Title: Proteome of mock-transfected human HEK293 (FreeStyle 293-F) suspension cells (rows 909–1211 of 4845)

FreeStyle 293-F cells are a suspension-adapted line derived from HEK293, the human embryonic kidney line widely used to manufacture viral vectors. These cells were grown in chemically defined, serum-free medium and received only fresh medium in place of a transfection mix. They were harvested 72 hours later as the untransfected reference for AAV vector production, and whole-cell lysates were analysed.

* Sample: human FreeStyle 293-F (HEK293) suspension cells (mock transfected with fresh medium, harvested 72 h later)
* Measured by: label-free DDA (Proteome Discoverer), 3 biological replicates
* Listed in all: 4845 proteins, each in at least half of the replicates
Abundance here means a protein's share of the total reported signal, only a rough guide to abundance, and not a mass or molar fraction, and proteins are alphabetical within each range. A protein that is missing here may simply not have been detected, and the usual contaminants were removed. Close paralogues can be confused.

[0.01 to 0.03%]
AASDHPPT; ABCF2; ABRACL; ACBD3; ACP1; ADK; AGL; AGPS; AIP; ALDH3A2; ANXA1.
ANXA11; AP1M1; AP3D1; ARF4; ARPC1A; ARPC2; ARPC3; ATP6V1B2; ATPAF2; BAG6; BASP1.
BCAS2; BLVRA; BLVRB; BPNT1; BRIX1; BTF3; BZW2; CAPN2; CAPNS1; CCDC124; CDC42.
CDK2; CEP170; CFDP1; CFL2; CHTOP; CIAPIN1; CLINT1; CLNS1A; CLTB; CLUH; CNOT1.
COA3; COMT; COPE; COPG2; COPS3; COPS6; CORO1C; COTL1; CPD; CPOX; CPSF6.
CPSF7; CRABP2; CSNK2B; CTBP1; CTPS2; CTSB; CUL1; CUL2; CWF19L1; CYB5B; CYC1.
DAP3; DARS2; DAZAP1; DBNL; DDAH1; DDX18; DENR; DLST; DNAAF5; DNAJB1; DNAJB11.
DNAJC8; DNAJC9; DNM1L; DPYSL3; DRG1; DRG2; DTYMK; DYNLL1; EDF1; EHBP1; EIF2AK4.
EIF3J; EIF3K; EIF4A2; EIF4E; EIF5; EIF6; ELAC2; ELP1; ENO2; EPB41; ERLIN2.
ESYT2; FAF1; FAM98B; FANCI; FAU; FERMT2; GALK1; GLS; GPD2; GRB2; GRHPR.
H2BC18; HAT1; HDAC1; HDAC2; HEXB; HIBCH; HMGB3; HMOX1; HNRNPDL; HNRNPUL2; HPS6.
IDH3B; IGF2BP2; IGF2R; KRT8; LARS2; LASP1; LIG3; LMAN1; LRRC40; LYPLA2; MAP2K2.
MAPRE2; MARCKSL1; MAT2B; MCMBP; MID1; MKI67; MLLT4; MMUT; MPST; MRE11; MRPL15.
MTA2; MTCH2; MTDH; MTHFD1L; NAA10; NAA50; NAE1; NCAPH; NCBP1; NDUFA10; NDUFA5.
NDUFA9; NDUFB10; NDUFS2; NIT2; NOC3L; NOLC1; NOMO2; NRDC; NSFL1C; NT5DC1; NT5DC2.
NUFIP2; NUP153; NUP54; NUP98; OCIAD1; OSBP; PAFAH1B2; PAPSS1; PCDH10; PCNP; PDAP1.
PDF; PDS5A; PELP1; PGAM5; PGLS; PGM3; PGP; PIN1; PIN4; PITRM1; PLIN3.
PM20D2; PMPCB; PNN; POLR2E; PPID; PPIF; PPIL1; PPP2R5D; PPP5C; PRCP; PREB.
PRPF4; PSMB3; PSMB7; PSMD10; PSME1; PSME2; PSPC1; PTPN11; PTPN23; PXDN; QKI.
RAB14; RAB3GAP2; RAB6A; RAE1; RAVER1; RBBP4; RBM10; RBM12; RBM4; RBM8A; RDX.
RFC3; RFC5; ROCK1; RPA3; RPL26; RPL30; RRP1B; RTRAF; SAFB; SAFB2; SAP18.
SART3; SBDS; SCAMP3; SCFD1; SCRN1; SDHB; SEC13; SEC24C; SGTA; SH3GL1; SHMT1.
SKIC3; SLC1A5; SLK; SMARCC1; SMS; SNRPA; SNRPE; SNRPG; SNX6; SRP54; SRP9.
SRPK1; SRPRB; SRRM1; STAU1; STOML2; STT3A; STUB1; SUCLG1; SUCLG2; SULT1A1; SUPT5H.
SUPT6H; SYMPK; TCEA1; TES; TFCP2; TFRC; THOP1; TIMP3; TIPRL; TMED10; TMEM33.
TOMM22; TOMM34; TOR1AIP1; TPD52L1; TPP2; TRAPPC4; TSN; TUBB6; TXLNA; TXNDC12; TXNRD1.
U2AF1; UBA6; UBE2I; UBE2K; UBE2O; UGP2; UROD; USP10; VAPB; VBP1; VTA1.
WDR44; WNK1; XPNPEP1; XPOT; ZC3H15; ZYX.